== Mus musculus Ankrd13a – Ankyrin repeat domain-containing protein 13A [Q80UP5] ==

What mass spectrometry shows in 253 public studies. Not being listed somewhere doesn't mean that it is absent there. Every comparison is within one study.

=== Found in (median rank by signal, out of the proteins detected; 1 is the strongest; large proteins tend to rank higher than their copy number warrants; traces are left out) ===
- tenocytes; rank 1000 of 6200 (1 study)
- MIN6 cells; rank 1400 of 8300 (1 study)
- bone marrow neutrophils; rank 1000 of 4000 (3 studies, 550 to 1200)
- AML cells; rank 1200 of 5600 (1 study)
- preMegE bone marrow progenitors; rank 1100 of 4200 (1 study)
- peritoneal mast cells; rank 1100 of 4700 (1 study)
- hematopoietic stem cells; rank 1200 of 5100 (2 studies, 680 to 1700)
- podocytes; rank 1500 of 7400 (1 study)
- blood progenitor cells; rank 1600 of 8300 (1 study)
- B cells; rank 1600 of 6800 (2 studies, 1300 to 1900)
- lineage-negative bone marrow cells; rank 1200 of 4000 (1 study)
- blood basophils; rank 1200 of 3700 (1 study)
- bone marrow-derived dendritic cells; rank 1200 of 3200 (1 study)
- reticulocytes; rank 920 of 2000 (1 study)
- MutuDC cells; rank 1700 of 6400 (1 study)
- lung neutrophils; rank 1300 of 4000 (2 studies, 990 to 1700)
- round spermatids; rank 1700 of 6100 (2 studies, 1300 to 2000)
- spinal cord macrophages; rank 2000 of 8400 (1 study)
- bone marrow inflammatory monocytes; rank 1800 of 6700 (1 study)
- preCFU-E bone marrow progenitors; rank 1500 of 4400 (1 study)
- synovial fluid cells; rank 1300 of 3100 (1 study)
- blood myeloid cells; rank 1800 of 6000 (1 study)
- activated B cells; rank 2100 of 7800 (2 studies, 1700 to 2400)
- mast cells; rank 1900 of 6600 (1 study)
- colon; rank 2100 of 7500 (5 studies, 490 to 3300)
- natural killer cells; rank 1700 of 4600 (2 studies, 1500 to 1800)
- activated CD4+ T cells; rank 1700 of 4600 (2 studies, 1500 to 1800)
- T cells; rank 2000 of 6800 (2 studies, 1600 to 2500)
- bone marrow monocytes; rank 1600 of 4100 (1 study)
- preosteoclasts; rank 1900 of 5600 (1 study)
- leukemia stem cells; rank 2000 of 6100 (2 studies, 1300 to 2700)
- spleen B cells; rank 2000 of 5900 (2 studies, 1800 to 2200)
- marginal zone B cells; rank 1900 of 4900 (1 study)
- splenic marginal zone B cells; rank 1900 of 4900 (1 study)
- glomeruli; rank 2600 of 9700 (1 study)
- hematopoietic progenitor cells; rank 2200 of 6600 (1 study)
- naive CD4+ T cells; rank 1800 of 4200 (2 studies, 1200 to 2300)
- lung; rank 2200 of 6300 (14 studies, middle half 1800 to 2600)
- bone marrow pro/pre-B cells; rank 1800 of 4200 (1 study)
- microglia; rank 2200 of 6300 (7 studies, 1700 to 3300)
- cultured microglia; rank 2300 of 7000 (1 study)
- spleen; rank 2400 of 7000 (10 studies, middle half 1900 to 2700)
- cortical astrocytes; rank 2300 of 6500 (1 study)
- bone marrow; rank 1900 of 4400 (4 studies, 1600 to 2500)
- mini-oocytes; rank 2300 of 6000 (1 study)
- testis; rank 2200 of 5500 (8 studies, middle half 2000 to 2600)
- cardiac endothelial cells; rank 1400 of 2100 (1 study)
- embryo head; rank 2600 of 7400 (1 study)
- forebrain; rank 2700 of 7600 (1 study)
- bEnd.3 cells; rank 2300 of 5300 (2 studies, 2000 to 2500)
- peritoneal exudate cells; rank 2200 of 4700 (1 study)
- alveolar macrophages; rank 2100 of 4000 (1 study)
- glomerulus; rank 2600 of 6200 (2 studies, 930 to 4200)
- Ba/F3 cells; rank 2400 of 5300 (2 studies, 1700 to 3100)
- spleen T cells; rank 2000 of 3300 (1 study)
- kidney glomerulus; rank 3200 of 8800 (1 study)
- Hoxb8-FL cells; rank 1800 of 2600 (1 study)
- γδT17 cells; rank 2800 of 6100 (1 study)
- pericytes; rank 2500 of 5000 (1 study)
- naive CD8+ T cells; rank 2500 of 4700 (2 studies, 1900 to 3000)
- brain endothelial cells; rank 2700 of 5500 (3 studies, 1700 to 3700)
- Hoxb8-derived neutrophils; rank 2300 of 3900 (1 study)
- full-grown oocytes; rank 2400 of 4200 (1 study)
- macrophages; rank 2700 of 5500 (2 studies, 2100 to 3300)
- distal colon; rank 2800 of 6000 (1 study)
- lung tumor; rank 2700 of 5500 (1 study)
- colon epithelial cells; rank 3100 of 7300 (2 studies, 2700 to 3600)
- immortalized bone marrow-derived macrophages; rank 2600 of 5100 (1 study)
- fibroblasts; rank 3300 of 7900 (1 study)
- ileum; rank 2900 of 6100 (1 study)
- thymus; rank 3400 of 7800 (3 studies, 1500 to 3700)
- proximal colon; rank 3000 of 5900 (1 study)
- C2C12 cells; rank 3400 of 7200 (1 study)
- Th2 cells; rank 3400 of 7200 (2 studies, 3000 to 3800)
- CD4+ T cells; rank 3400 of 7100 (6 studies, 2100 to 3900)
- brown adipose tissue; rank 3300 of 6600 (2 studies, 2200 to 4400)
- ovary; rank 3400 of 6900 (2 studies)
- retina; rank 3600 of 7500 (2 studies, 2200 to 4900)
- cerebellum; rank 3300 of 6600 (3 studies, 3000 to 4200)
- jejunum; rank 3600 of 7600 (2 studies, 3000 to 4200)
- splenic red pulp macrophages; rank 3300 of 6400 (1 study)
- thoracic aorta; rank 3700 of 7900 (1 study)
- heart left ventricle; rank 3000 of 5100 (1 study)
- ML-1 cells; rank 3600 of 7100 (1 study)
- intestine; rank 3800 of 8000 (1 study)
- calvarial osteoblasts; rank 2900 of 4800 (1 study)
- cytotoxic T cells; rank 3400 of 6600 (5 studies, 3300 to 3500)
- nucleus pulposus; rank 2800 of 4300 (1 study)
- bone marrow-derived macrophages; rank 3400 of 6300 (6 studies, 2200 to 3600)
- activated splenocytes; rank 3000 of 5000 (1 study)
- gonadal white adipocytes; rank 3800 of 7600 (1 study)
- BV-2 cells; rank 3600 of 7100 (2 studies, 2800 to 4500)
- neural progenitor cells; rank 3400 of 6300 (1 study)
- thalamus; rank 4100 of 8800 (1 study)
- cardiac outflow tract; rank 3400 of 6200 (1 study)
- small intestine; rank 3400 of 6000 (2 studies, 2900 to 3900)
- kidney; rank 3600 of 6800 (7 studies, 2900 to 4900)
- CD8+ T cells; rank 3600 of 6800 (8 studies, middle half 2600 to 4300)
- T-cell blasts; rank 2800 of 4100 (1 study)
- Hoxb8 progenitor cells; rank 3100 of 4800 (1 study)
- epididymal white adipose tissue; rank 3700 of 6700 (2 studies, 2800 to 4600)
- striatum; rank 3900 of 7700 (2 studies, 3400 to 4500)
- corpus callosum; rank 3000 of 4500 (1 study)
- stomach; rank 4000 of 7700 (3 studies, 3800 to 4600)
- dorsal root ganglion; rank 4300 of 8800 (2 studies, 3500 to 5000)
- peritoneal macrophages; rank 3800 of 6800 (1 study)
- somites; rank 4000 of 7500 (1 study)
- femur; rank 3600 of 6200 (1 study)
- colon epithelium (Mus musculus with Citrobacter rodentium); rank 3600 of 6300 (1 study)
- Th17 cells; rank 3600 of 6000 (1 study)
- forearm bone; rank 3700 of 6400 (1 study)
- left ventricle; rank 3200 of 4800 (1 study)
- pelvis; rank 3600 of 6100 (1 study)
- embryonic fibroblasts; rank 3900 of 6900 (12 studies, middle half 3500 to 4000)
- IMG microglial cells; rank 4100 of 7700 (2 studies, 4000 to 4300)
- anterior presomitic mesoderm; rank 4100 of 7500 (1 study)
- large intestine; rank 4100 of 7300 (1 study)
- posterior presomitic mesoderm; rank 4100 of 7400 (1 study)
- spermatogonia; rank 4100 of 7300 (1 study)
- N9 microglia; rank 3800 of 6300 (1 study)
- embryonic stem cells; rank 4100 of 7200 (7 studies, 3200 to 4800)
- cortical neurons; rank 3400 of 4900 (1 study)
- heart; rank 3800 of 5900 (6 studies, 1800 to 4400)
- visceral adipose tissue; rank 4600 of 8700 (1 study)
- NSC-34 cells; rank 3900 of 6300 (1 study)
- paw skin; rank 4100 of 6900 (2 studies)
- spermatocytes; rank 4100 of 7000 (1 study)
- iKras PDAC cells; rank 3500 of 5100 (1 study)
- sciatic nerve; rank 4100 of 7000 (3 studies, 4100 to 4200)
- RAW264.7 cells; rank 3900 of 6200 (1 study)
- pancreatic islets; rank 4600 of 8400 (3 studies, 3700 to 4800)
- NIH-3T3 cells; rank 3900 of 5800 (2 studies, 3100 to 4700)
- lymph node T cells; rank 4300 of 7000 (1 study)
- lung adenocarcinoma cells; rank 3800 of 5500 (1 study)
- kidney tubules; rank 4200 of 6600 (1 study)
- hippocampus; rank 4200 of 6500 (3 studies, 3100 to 5600)
- brain; rank 4500 of 7400 (9 studies, middle half 4200 to 5100)
- intestinal epithelial cells; rank 4500 of 7300 (1 study)
- subcutaneous adipose tissue; rank 4900 of 8700 (1 study)
- subcutaneous white adipose tissue; rank 4100 of 6100 (3 studies, 3900 to 4700)
- Hepa 1-6 cells; rank 4700 of 7800 (1 study)
- liver; rank 4800 of 7800 (7 studies, 2400 to 5700)
- gonadal adipose tissue; rank 4300 of 6400 (1 study)
- lung fibroblasts; rank 4800 of 7100 (1 study)
- muscle stem cells; rank 4800 of 6900 (1 study)
- spinal cord stem cell cultures; rank 5300 of 7700 (1 study)
- cerebral cortex; rank 5800 of 8600 (1 study)
- hepatoma cells; rank 5800 of 8600 (1 study)

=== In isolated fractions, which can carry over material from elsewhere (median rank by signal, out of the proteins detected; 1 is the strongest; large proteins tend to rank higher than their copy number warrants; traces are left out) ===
- dermal microvascular endothelial cells, extracellular vesicles; rank 680 of 3300 (1 study)
- bone marrow, cytoplasm; rank 1200 of 7300 (1 study)
- bone marrow neutrophils, neutrophil extracellular traps; rank 1200 of 4600 (1 study)
- brain microvessels, microvascular fragments; rank 1700 of 9100 (1 study)
- bone marrow, membranes; rank 1800 of 8900 (1 study)
- lung, nuclear extract; rank 2000 of 7400 (1 study)
- hippocampus, cytosol; rank 2300 of 7800 (1 study)

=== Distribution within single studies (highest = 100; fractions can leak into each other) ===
- thymus 100, spleen 53, lung 24
- cultured microglia 100, microglia 91, BV-2 cells 24
- lung 100, bone marrow 75, spleen 58, small intestine 58, down to liver 17

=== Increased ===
- FOXO inhibitor vs none, both under mTOR inhibitor for 5 days [single pre-implantation mouse embryos]: 1.5× (n=4)
- epiblast-like stem cells (72 h) vs 2iL ground state [mouse E14Tg2a embryonic stem cells]: 1.6× (n=3)
- PD0325901 only (CHIR99021 withdrawn) for 3 days vs 2iL [mouse E14Tg2a embryonic stem cells]: 1.9× (n=3)
- day 4 neutrophils vs day 0 progenitors, control cells [neutrophils differentiated from mouse Hoxb8 cells for 4 days vs mouse Hoxb8 cell-derived progenitors, before differentiation]: 1.7× (n=3)
- CCl4 vs olive oil control [liver of male C57BL/6 mice]: 1.3× (n=3)
- fast food-mimicking diet vs low-fat diet, both at 22 °C for 24 weeks [liver of adult male mice]: 1.8× (n=6)
- tirapazamine-resistant subline (kept in 5 µM tirapazamine) vs parental line [mouse MH22a hepatoma cells]: 1.7× (n=3)
- 4F mini-oocytes (day 21) vs in vivo fully grown oocytes [oocyte-like cells (mini-oocytes) induced in culture from mouse embryonic stem cells vs fully grown oocytes collected from ovaries of mice]: 1.6× (n=3)
- 8F mini-oocytes (day 21) vs in vivo fully grown oocytes [oocyte-like cells (mini-oocytes) induced in culture from mouse embryonic stem cells vs fully grown oocytes collected from ovaries of mice]: 2.2× (n=3)
- Erk1 R84H vs wild-type Erk1, day 3 [NIH3T3 mouse fibroblast stable clones expressing human Erk1]: 2.5× (n=3)
- early pachytene vs zygotene spermatocytes [sorted male germ cells from mouse testis]: 2.4× (n=3)
- early diplotene vs late pachytene spermatocytes [sorted male germ cells from mouse testis]: 1.5× (n=3)

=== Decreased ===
- LPS + IL-4 stimulation vs naive [primary B cells from mouse lymph nodes, activated in culture]: 1.6× (n=3)
- activated vs naive [primary B cells from mouse lymph nodes]: 1.8× (n=3)
- LPS and IL-4 (24 h) vs naive [CD19+ B cells sorted from lymph nodes of adult C57BL/6 mice]: 1.6× (n=3)
- anti-CD40 + IL-4 (40 h) vs naive [B cells purified from lymph nodes of adult C57BL/6 mice]: 2.2× (n=3)
- anti-IgM + anti-CD40 (40 h) vs naive [B cells purified from lymph nodes of adult C57BL/6 mice]: 1.8× (n=3)
- anti-IgM + anti-CD40 + IL-4 (40 h) vs naive [B cells purified from lymph nodes of adult C57BL/6 mice]: 2.6× (n=3)
- anti-IgM + IL-4 (40 h) vs naive [B cells purified from lymph nodes of adult C57BL/6 mice]: 2.7× (n=3)
- Compound 27 Elovl1 inhibitor (5 days) vs vehicle [cytoplasmic fraction of bone marrow cells from INR leukemic mice co-cultured with bone marrow endothelial cells]: 1.8× (n=3)
- Compound 27 Elovl1 inhibitor (7 days) vs vehicle [membrane fraction of bone marrow cells from INR leukemic mice co-cultured with bone marrow endothelial cells]: 1.6× (n=3)
- CD3/CD28 stimulation for 48 h vs not stimulated, Foxk1 knockout [CD8+ T cells from wild-type mice]: 1.9× (n=4)
- CYLD-deficient vs wild-type, day 3 of reprogramming [mouse embryonic fibroblasts and early iPSC colonies during reprogramming with Yamanaka factors]: 2× (n=3)
- CYLD-deficient vs wild-type, day 4 of reprogramming [mouse embryonic fibroblasts and early iPSC colonies during reprogramming with Yamanaka factors]: 1.5× (n=3)
- Lonp1 siRNA knockdown (48 h) vs non-targeting siRNA [immortalized mouse embryonic fibroblasts]: quantified only in control (n=3)
- 72 h vs 0 h [mouse embryonic stem cell-derived gastruloids]: 1.6× (n=3)
- 96 h vs 0 h [mouse embryonic stem cell-derived gastruloids]: 1.9× (n=3)
- Rbm20 P635L knock-in vs wild type [NP-40 soluble fraction of left ventricles of 14-17 week old mice]: 1.3× (n=6)
- AML1-ETO-driven vs MLL-AF9-driven leukemia [leukemia stem cell-enriched GFP+Kit+ bone marrow cells from mice transplanted with LSK cells transduced with an oncogene]: 2.3× (n=4)
- osmotic stress (sucrose 450 mosm/L, 24 h) vs control medium, both mock transfected [mouse embryonic fibroblast (MEF) cells]: quantified only in mock control (n=5)
- zygotene vs leptotene spermatocytes [sorted male germ cells from mouse testis]: 1.9× (n=3)
- cold (5 °C) vs thermoneutral (30 °C), 3 weeks [subcutaneous white adipose tissue of male C57BL/6J mice]: 1.7× (n=5)

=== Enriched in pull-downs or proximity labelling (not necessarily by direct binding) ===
- hCD40-OST pull-down vs wild-type untagged control, both stimulated with anti-CD40 antibody for 30 s [Strep-Tactin pull-downs from LPS-expanded primary splenic B cells of mice]: 30× (n=3)
- hCD40-OST pull-down vs wild-type untagged control, both stimulated with anti-CD40 antibody for 120 s [Strep-Tactin pull-downs from LPS-expanded primary splenic B cells of mice]: 24× (n=3)
- CD5-OST pull-down vs wild-type control pull-down, anti-CD3 and anti-CD4 stimulation for 30 s [Strep-Tactin pull-downs from short-term expanded primary CD4+ T cells of mice]: 15× (n=3)
- CD5-OST pull-down vs wild-type control pull-down, anti-CD3 and anti-CD4 stimulation for 120 s [Strep-Tactin pull-downs from short-term expanded primary CD4+ T cells of mice]: 11× (n=3)
- CD5-OST pull-down vs wild-type control pull-down, anti-CD3 and anti-CD4 stimulation for 300 s [Strep-Tactin pull-downs from short-term expanded primary CD4+ T cells of mice]: 11× (n=3)
- CD5-OST pull-down vs wild-type control pull-down, pervanadate for 300 s [Strep-Tactin pull-downs from short-term expanded primary CD4+ T cells of mice]: 34× (n=3)
- CD3ζ-OST pull-down vs untagged control, both stimulated with N4 for 30 s [Strep-Tactin pull-downs from short-term expanded OT-I CD8+ T cells of mice]: 5.1× (n=3)
- CD3ζ-OST pull-down vs untagged control, both stimulated with T4 for 300 s [Strep-Tactin pull-downs from short-term expanded OT-I CD8+ T cells of mice]: 16× (n=3)

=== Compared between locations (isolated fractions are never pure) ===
- isolated brain endothelial cells vs full brain tissue [Mus musculus]: 6.1× higher (n=4)
- cerebellum vs frontal cortex [Mus musculus]: 1.7× higher (n=8)
- kidney vs liver, ZT7 [Mus musculus nuclear extract]: 2.1× higher (n=3)
- kidney vs liver, ZT10 [Mus musculus nuclear extract]: 2.8× higher (n=3)
- liver vs brain [Mus musculus]: 1.6× lower (n=2)
- lung vs liver, ZT7 [Mus musculus nuclear extract]: 8× higher (n=3)
- lung vs liver, ZT10 [Mus musculus nuclear extract]: 5.7× higher (n=3)
- nucleus vs cytosol [mouse neural stem cells]: 1.9× lower (n=4)
- sorted mast cells vs total peritoneal exudate cells [Mus musculus]: 5.2× higher (n=6)
- preCFU-E vs preMegE, both wild type [Mus musculus]: 1.6× lower (n=3)
- exosomes vs parental cell lysate [Mus musculus T-cell blasts]: 2.8× higher (n=3)